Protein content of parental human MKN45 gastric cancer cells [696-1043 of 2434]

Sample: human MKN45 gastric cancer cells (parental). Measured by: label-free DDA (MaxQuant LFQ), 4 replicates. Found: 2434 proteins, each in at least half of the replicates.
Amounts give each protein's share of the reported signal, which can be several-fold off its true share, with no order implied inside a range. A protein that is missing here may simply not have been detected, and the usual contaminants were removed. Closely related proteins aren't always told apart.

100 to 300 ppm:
- Aladin (AAAS)
- Iron-sulfur clusters transporter ABCB7, mitochondrial (ABCB7)
- Acyl-CoA-binding domain-containing protein 5 (ACBD5)
- ATP-citrate synthase (ACLY)
- Aconitate hydratase, mitochondrial (ACO2)
- Acyl-coenzyme A thioesterase 13 (ACOT13)
- Alpha-actinin-1 (ACTN1)
- Alpha-centractin (ACTR1A)
- Actin filament-associated protein 1-like 2 (AFAP1L2)
- 1-acyl-sn-glycerol-3-phosphate acyltransferase beta (AGPAT2)
- Anterior gradient protein 3 (AGR3)
- Activator of 90 kDa heat shock protein ATPase homolog 1 (AHSA1)
- Aminoacyl tRNA synthase complex-interacting multifunctional protein 1 (AIMP1)
- GTP:AMP phosphotransferase AK3, mitochondrial (AK3)
- Aldehyde dehydrogenase, dimeric NADP-preferring (ALDH3A1)
- Alpha-aminoadipic semialdehyde dehydrogenase (ALDH7A1)
- Chitobiosyldiphosphodolichol beta-mannosyltransferase (ALG1)
- Annexin A10 (ANXA10)
- AP-1 complex subunit beta-1 (AP1B1)
- AP-1 complex subunit gamma-1 (AP1G1)
- AP-2 complex subunit alpha-1 (AP2A1)
- Amyloid beta precursor like protein 2 (APLP2)
- MICOS complex subunit MIC26 (APOO)
- MICOS complex subunit MIC27 (APOOL)
- ADP-ribosylation factor GTPase-activating protein 1 (ARFGAP1)
- ADP-ribosylation factor GTPase-activating protein 2 (ARFGAP2)
- Arfaptin-1 (ARFIP1)
- Rho GTPase-activating protein 1 (ARHGAP1)
- Rho GDP-dissociation inhibitor 1 (ARHGDIA)
- ADP-ribosylation factor-like protein 1 (ARL1)
- PRA1 family protein 3 (ARL6IP5)
- ADP-ribosylation factor-like protein 8B (ARL8B)
- Atlastin-3 (ATL3)
- Calcium-transporting ATPase type 2C member 1 (ATP2C1)
- V-type proton ATPase catalytic subunit A (ATP6V1A)
- Ataxin-2-like protein (ATXN2L)
- BAR/IMD domain-containing adapter protein 2-like 1 (BAIAP2L1)
- Barrier-to-autointegration factor (BANF1)
- Branched-chain-amino-acid aminotransferase, mitochondrial (BCAT2)
- Myc box-dependent-interacting protein 1 (BIN1)
- eIF5-mimic protein 2 (BZW1)
- Calcium/calmodulin-dependent protein kinase type II subunit delta (CAMK2D)
- Caveolin-1 (CAV1)
- Chromobox protein homolog 3 (CBX3)
- Coiled-coil domain-containing protein 124 (CCDC124)
- Mitochondrial potassium channel (CCDC51)
- CD109 antigen (CD109)
- CD44 antigen (CD44)
- Hsp90 co-chaperone Cdc37 (CDC37)
- Protein CDV3 homolog (CDV3)
- Cell adhesion molecule CEACAM5 (CEACAM5)
- Ceramide synthase 2 (CERS2)
- MICOS complex subunit MIC25 (CHCHD6)
- Charged multivesicular body protein 4b (CHMP4B)
- Cysteine and histidine-rich domain-containing protein 1 (CHORDC1)
- CDGSH iron-sulfur domain-containing protein 1 (CISD1)
- Putative lipid scramblase CLPTM1 (CLPTM1)
- Lipid scramblase CLPTM1L (CLPTM1L)
- Protein canopy homolog 2 (CNPY2)
- Cytochrome c oxidase assembly factor 3 homolog, mitochondrial (COA3)
- Coatomer subunit zeta-1 (COPZ1)
- Coronin-1C (CORO1C)
- Coactosin-like protein (COTL1)
- Carboxypeptidase D (CPD)
- Catenin alpha-2 (CTNNA2)
- Cytochrome b5 (CYB5A)
- Drebrin-like protein (DBNL)
- DDRGK domain-containing protein 1 (DDRGK1)
- ATP-dependent RNA helicase DDX1 (DDX1)
- Spliceosome RNA helicase DDX39B (DDX39B)
- 2,4-dienoyl-CoA reductase [(3E)-enoyl-CoA-producing], mitochondrial (DECR1)
- Derlin-1 (DERL1)
- Dihydrolipoyllysine-residue acetyltransferase component of pyruvate dehydrogenase complex, mitochondrial (DLAT)
- Dihydrolipoyllysine-residue succinyltransferase component of 2-oxoglutarate dehydrogenase complex, mitochondrial (DLST)
- DnaJ homolog subfamily B member 1 (DNAJB1)
- DnaJ homolog subfamily B member 11 (DNAJB11)
- DnaJ homolog subfamily C member 13 (DNAJC13)
- Dolichol-phosphate mannosyltransferase subunit 1 (DPM1)
- Protein C-mannosyl-transferase DPY19L1 (DPY19L1)
- Developmentally-regulated GTP-binding protein 1 (DRG1)
- Dynein light chain 1, cytoplasmic (DYNLL1)
- Enoyl-CoA delta isomerase 1, mitochondrial (ECI1)
- Enhancer of mRNA-decapping protein 4 (EDC4)
- Epidermal growth factor receptor (EGFR)
- Etoposide-induced protein 2.4 homolog (EI24)
- Eukaryotic translation initiation factor 1A, X-chromosomal (EIF1AX/EIF1AY)
- Eukaryotic translation initiation factor 2A (EIF2A)
- Eukaryotic translation initiation factor 2 subunit 2 (EIF2S2)
- Eukaryotic translation initiation factor 3 subunit C (EIF3C/EIF3CL)
- Eukaryotic translation initiation factor 3 subunit D (EIF3D)
- Eukaryotic translation initiation factor 3 subunit E (EIF3E)
- Eukaryotic translation initiation factor 3 subunit G (EIF3G)
- Eukaryotic translation initiation factor 3 subunit H (EIF3H)
- Eukaryotic translation initiation factor 3 subunit L (EIF3L)
- Eukaryotic initiation factor 4A-III (EIF4A3)
- Eukaryotic translation initiation factor 4B (EIF4B)
- Eukaryotic translation initiation factor 4 gamma 2 (EIF4G2)
- ELMO domain-containing protein 2 (ELMOD2)
- Very long chain fatty acid elongase 5 (ELOVL5)
- ER membrane protein complex subunit 2 (EMC2)
- Endoplasmic reticulum membrane protein complex subunit 7 (EMC7)
- Emerin (EMD)
- Epoxide hydrolase 1 (EPHX1)
- Epidermal growth factor receptor kinase substrate 8 (EPS8)
- Endoplasmic reticulum-Golgi intermediate compartment protein 1 (ERGIC1)
- Endoplasmic reticulum-Golgi intermediate compartment protein 2 (ERGIC2)
- Erlin-2 (ERLIN2)
- Endoplasmic reticulum metallopeptidase 1 (ERMP1)
- Endoplasmic reticulum resident protein 44 (ERP44)
- RNA-binding protein EWS (EWSR1)
- Acyl-CoA 6-desaturase (FADS2)
- Protein FAM136A (FAM136A)
- Phenylalanine--tRNA ligase alpha subunit (FARSA)
- Phenylalanine--tRNA ligase beta subunit (FARSB)
- Protocadherin Fat 1 (FAT1)
- Ubiquitin-like FUBI-ribosomal protein eS30 fusion protein (FAU)
- Mitochondrial fission 1 protein (FIS1)
- Peptidyl-prolyl cis-trans isomerase FKBP1A (FKBP1A)
- Peptidyl-prolyl cis-trans isomerase FKBP2 (FKBP2)
- Peptidyl-prolyl cis-trans isomerase FKBP3 (FKBP3)
- Protein FMC1 homolog (FMC1/LUC7L2)
- Fascin (FSCN1)
- RNA-binding protein FUS (FUS)
- RNA-binding protein FXR1 (FXR1)
- FXYD domain-containing ion transport regulator 3 (FXYD3)
- Polypeptide N-acetylgalactosaminyltransferase 1 (GALNT1)
- N-acetylgalactosaminyltransferase 7 (GALNT7)
- Growth/differentiation factor 15 (GDF15)
- Rab GDP dissociation inhibitor beta (GDI2)
- Elongation factor G, mitochondrial (GFM1)
- Growth hormone-inducible transmembrane protein (GHITM)
- Beta-galactosidase-1-like protein 2 (GLB1L2)
- Guanine nucleotide-binding protein subunit alpha-11 (GNA11)
- Guanine nucleotide-binding protein G(i) subunit alpha-3 (GNAI3)
- Guanine nucleotide-binding protein G(I)/G(S)/G(O) subunit gamma-12 (GNG12)
- Golgi integral membrane protein 4 (GOLIM4)
- GRIP1-associated protein 1 (GRIPAP1)
- GrpE protein homolog 1, mitochondrial (GRPEL1)
- Glutathione reductase, mitochondrial (GSR)
- General transcription factor IIF subunit 2 (GTF2F2)
- Histone H1.4 (H1-4)
- Histone H1.5 (H1-5)
- Histone H3-7 (H3-7)
- 40S ribosomal protein S15a (H3BN98)
- Vigilin (HDLBP)
- Heterogeneous nuclear ribonucleoprotein L (HNRNPL)
- Estradiol 17-beta-dehydrogenase 11 (HSD17B11)
- Hydroxysteroid dehydrogenase-like protein 2 (HSDL2)
- Heat shock 70 kDa protein 4 (HSPA4)
- Isoleucine--tRNA ligase, cytoplasmic (IARS1)
- Interleukin enhancer-binding factor 2 (ILF2)
- Interleukin enhancer-binding factor 3 (ILF3)
- Inverted formin-2 (INF2)
- Integrin alpha-V (ITGAV)
- Isovaleryl-CoA dehydrogenase, mitochondrial (IVD)
- Lysine--tRNA ligase (KARS1)
- Alpha-ketoglutarate dehydrogenase component 4 (KGD4)
- GTPase KRas (KRAS)
- Ragulator complex protein LAMTOR1 (LAMTOR1)
- Leucine--tRNA ligase, cytoplasmic (LARS1)
- LIM and SH3 domain protein 1 (LASP1)
- Lysocardiolipin acyltransferase 1 (LCLAT1)
- Plastin-2 (LCP1)
- Protein lin-7 homolog C (LIN7C)
- Lamin-B1 (LMNB1)
- LIM domain only protein 7 (LMO7)
- Leucyl-cystinyl aminopeptidase (LNPEP)
- Lipolysis-stimulated lipoprotein receptor (LSR)
- Lanosterol synthase (LSS)
- Alpha-mannosidase 2 (MAN2A1)
- S-adenosylmethionine synthase isoform type-2 (MAT2A)
- Matrin-3 (MATR3)
- Mitochondrial antiviral-signaling protein (MAVS)
- Membrane-bound acylglycerophosphatidylinositol O-acyltransferase MBOAT7 (MBOAT7)
- Malignant T-cell-amplified sequence 1 (MCTS1/MCTS2)
- Glutathione S-transferase 3, mitochondrial (MGST3)
- Melanoma inhibitory activity protein 2 (MIA2)
- Mixed lineage kinase domain-like protein (MLKL)
- ER membrane protein complex subunit 5 (MMGT1)
- Large ribosomal subunit protein uL15m (MRPL15)
- Large ribosomal subunit protein mL63 (MRPL57)
- Metaxin-1 (MTX1)
- Mucin-13 (MUC13)
- Myeloid-derived growth factor (MYDGF)
- Unconventional myosin-XVIIIa (MYO18A)
- N-alpha-acetyltransferase 15, NatA auxiliary subunit (NAA15)
- Nicotinamide phosphoribosyltransferase (NAMPT)
- Nucleosome assembly protein 1-like 1 (NAP1L1)
- Alpha-soluble NSF attachment protein (NAPA)
- Asparagine--tRNA ligase, cytoplasmic (NARS1)
- NADH dehydrogenase [ubiquinone] 1 alpha subcomplex subunit 10, mitochondrial (NDUFA10)
- NADH dehydrogenase [ubiquinone] 1 alpha subcomplex subunit 12 (NDUFA12)
- NADH dehydrogenase [ubiquinone] 1 alpha subcomplex subunit 5 (NDUFA5)
- NADH dehydrogenase [ubiquinone] 1 alpha subcomplex subunit 6 (NDUFA6)
- NADH dehydrogenase [ubiquinone] 1 alpha subcomplex subunit 8 (NDUFA8)
- NADH dehydrogenase [ubiquinone] 1 beta subcomplex subunit 1 (NDUFB1)
- NADH dehydrogenase [ubiquinone] 1 beta subcomplex subunit 6 (NDUFB6)
- NADH dehydrogenase [ubiquinone] flavoprotein 3, mitochondrial (NDUFV3)
- Protein NipSnap homolog 2 (NIPSNAP2)
- Cytosolic 5'-nucleotidase 3A (NT5C3A)
- Acyl-coenzyme A diphosphatase NUDT19 (NUDT19)
- Nuclear pore complex protein Nup214 (NUP214)
- Nuclear pore complex protein Nup93 (NUP93)
- Ornithine aminotransferase, mitochondrial (OAT)
- Protein odr-4 homolog (ODR4)
- Prolyl 4-hydroxylase subunit alpha-1 (P4HA1)
- Parkinson disease protein 7 (PARK7)
- Phosphoenolpyruvate carboxykinase [GTP], mitochondrial (PCK2)
- Protein-L-isoaspartate(D-aspartate) O-methyltransferase (PCMT1)
- Programmed cell death protein 10 (PDCD10)
- Programmed cell death protein 5 (PDCD5)
- Programmed cell death protein 6 (PDCD6)
- Pyruvate dehydrogenase E1 component subunit alpha, somatic form, mitochondrial (PDHA1)
- PDZ and LIM domain protein 1 (PDLIM1)
- Prefoldin subunit 2 (PFDN2)
- ATP-dependent 6-phosphofructokinase, platelet type (PFKP)
- 6-phosphogluconate dehydrogenase, decarboxylating (PGD)
- GPI-anchor transamidase component PIGS (PIGS)
- Pirin (PIR)
- Perilipin-4 (PLIN4)
- Procollagen-lysine,2-oxoglutarate 5-dioxygenase 1 (PLOD1)
- Multifunctional procollagen lysine hydroxylase and glycosyltransferase LH3 (PLOD3)
- Polymerase delta-interacting protein 2 (POLDIP2)
- Inorganic pyrophosphatase (PPA1)
- Peroxiredoxin-4 (PRDX4)
- cAMP-dependent protein kinase type II-alpha regulatory subunit (PRKAR2A)
- Glucosidase 2 subunit beta (PRKCSH)
- Protein PRRC2C (PRRC2C)
- Proteasome subunit alpha type-7 (PSMA7/PSMA8)
- 26S proteasome non-ATPase regulatory subunit 2 (PSMD2)
- 26S proteasome non-ATPase regulatory subunit 6 (PSMD6)
- Proteasome activator complex subunit 1 (PSME1)
- Proteasome activator complex subunit 3 (PSME3)
- Polypyrimidine tract-binding protein 1 (PTBP1)
- Prostaglandin E synthase 2 (PTGES2)
- Prostaglandin E synthase 3 (PTGES3)
- Sulfhydryl oxidase 2 (QSOX2)
- Rab11 family-interacting protein 1 (RAB11FIP1)
- Ras-related protein Rab-18 (RAB18)
- Ras-related protein Rab-1B (RAB1B)
- Ras-related protein Rab-32 (RAB32)
- Ras-related protein Rab-5A (RAB5A)
- Ras-related protein Rab-8A (RAB8A)
- Ras-related protein Ral-B (RALB)
- E3 SUMO-protein ligase RanBP2 (RANBP2)
- Reticulocalbin-2 (RCN2)
- RING finger protein 214 (RNF214)
- Large ribosomal subunit protein eL29 (RPL29)
- Small ribosomal subunit protein eS24 (RPS24)
- Small ribosomal subunit protein eS27 (RPS27)
- RNA-splicing ligase RtcB homolog (RTCB)
- RNA transcription, translation and transport factor protein (RTRAF)
- SAP domain-containing ribonucleoprotein (SARNP)
- Serine--tRNA ligase, cytoplasmic (SARS1)
- Ribosome maturation protein SBDS (SBDS)
- Secretory carrier-associated membrane protein 3 (SCAMP3)
- Saccharopine dehydrogenase-like oxidoreductase (SCCPDH)
- Stearoyl-CoA desaturase (SCD)
- Sec1 family domain-containing protein 1 (SCFD1)
- Protein SCO1 homolog, mitochondrial (SCO1)
- Syntenin-1 (SDCBP)
- Protein transport protein Sec16A (SEC16A)
- Vesicle-trafficking protein SEC22b (SEC22B)
- Protein transport protein Sec23A (SEC23A)
- Protein transport protein Sec24B (SEC24B)
- Protein transport protein Sec24C (SEC24C)
- Protein transport protein Sec31A (SEC31A)
- Protein transport protein Sec61 subunit gamma (SEC61G)
- Translocation protein SEC62 (SEC62)
- Protein sel-1 homolog 1 (SEL1L)
- Septin-6 (SEPTIN6)
- Leukocyte elastase inhibitor (SERPINB1)
- Serpin B5 (SERPINB5)
- Splicing factor, proline- and glutamine-rich (SFPQ)
- Endophilin-B2 (SH3GLB2)
- SH3 domain-containing kinase-binding protein 1 (SH3KBP1)
- Solute carrier family 12 member 7 (SLC12A7)
- Tricarboxylate transport protein, mitochondrial (SLC25A1)
- Electrogenic aspartate/glutamate antiporter SLC25A12, mitochondrial (SLC25A12)
- Mitochondrial carnitine/acylcarnitine carrier protein (SLC25A20)
- Mitochondrial glutamate carrier 1 (SLC25A22)
- Long-chain fatty acid transport protein 4 (SLC27A4)
- Adenosine 3'-phospho 5'-phosphosulfate transporter 1 (SLC35B2)
- Sorting nexin-2 (SNX2)
- Sorting nexin-3 (SNX3)
- Kunitz-type protease inhibitor 2 (SPINT2)
- Sepiapterin reductase (SPR)
- Serine palmitoyltransferase 2 (SPTLC2)
- Proto-oncogene tyrosine-protein kinase Src (SRC)
- Sorcin (SRI)
- Signal recognition particle subunit SRP54 (SRP54)
- Signal recognition particle subunit SRP68 (SRP68)
- Serine/arginine-rich splicing factor 1 (SRSF1)
- Serine/arginine-rich splicing factor 2 (SRSF2)
- Serine/arginine-rich splicing factor 3 (SRSF3)
- FACT complex subunit SSRP1 (SSRP1)
- Hsc70-interacting protein (ST13/ST13P5/ST13P4)
- Double-stranded RNA-binding protein Staufen homolog 1 (STAU1)
- Serine/threonine-protein kinase 24 (STK24)
- Stathmin (STMN1)
- Stomatin (STOM)
- Serine-threonine kinase receptor-associated protein (STRAP)
- Syntaxin-4 (STX4)
- Syntaxin-binding protein 3 (STXBP3)
- Succinate--CoA ligase [ADP/GDP-forming] subunit alpha, mitochondrial (SUCLG1)
- Surfeit locus protein 4 (SURF4)
- Synaptophysin-like protein 1 (SYPL1)
- Antigen peptide transporter 2 (TAP2)
- Tapasin (TAPBP)
- TBC1 domain family member 15 (TBC1D15)
- FAST kinase domain-containing protein 4 (TBRG4)
- Fructose-2,6-bisphosphatase TIGAR (TIGAR)
- Mitochondrial import inner membrane translocase subunit Tim13 (TIMM13)
- Putative divalent cation/proton antiporter TMEM165 (TMEM165)
- Lamina-associated polypeptide 2, isoform alpha (TMPO)
- Thymosin beta-10 (TMSB10)
- Thiol S-methyltransferase TMT1B (TMT1B)
- Transportin-1 (TNPO1)
- E3 ubiquitin-protein ligase TRIM23 (TRIM23)
- E3 ubiquitin/ISG15 ligase TRIM25 (TRIM25)
- Pachytene checkpoint protein 2 homolog (TRIP13)
- Elongation factor Ts, mitochondrial (TSFM)
- Translocator protein (TSPO)
- Thiosulfate sulfurtransferase (TST)
- Tubulin alpha-1C chain (TUBA1C)
- Ubiquitin-conjugating enzyme E2 D3 (UBE2D3/UBE2D2)
- Ubiquitin-conjugating enzyme E2 N (UBE2N)
- E3 ubiquitin-protein ligase UBR4 (UBR4)
- UBX domain-containing protein 4 (UBXN4)
- Ufm1-specific protease 2 (UFSP2)
- Protein unc-45 homolog A (UNC45A)
- Regulator of nonsense transcripts 1 (UPF1)
- Cytochrome b-c1 complex subunit 8 (UQCRQ)
- General vesicular transport factor p115 (USO1)
- Ubiquitin carboxyl-terminal hydrolase 14 (USP14)
- Ubiquitin carboxyl-terminal hydrolase 9X (USP9X)
- Vesicle-associated membrane protein 8 (VAMP8)
- Synaptic vesicle membrane protein VAT-1 homolog (VAT1)
- Vacuolar protein sorting-associated protein 35 (VPS35)
- Vacuolar protein sorting-associated protein VTA1 homolog (VTA1)
- Tryptophan--tRNA ligase, cytoplasmic (WARS1)
- WD repeat-containing protein 1 (WDR1)
- Tyrosine--tRNA ligase, cytoplasmic (YARS1)
- Tyrosine--tRNA ligase, mitochondrial (YARS2)
- ATP-dependent zinc metalloprotease YME1L1 (YME1L1)
- YTH domain-containing family protein 2 (YTHDF2)
- 14-3-3 protein theta (YWHAQ)
- Centromere/kinetochore protein zw10 homolog (ZW10)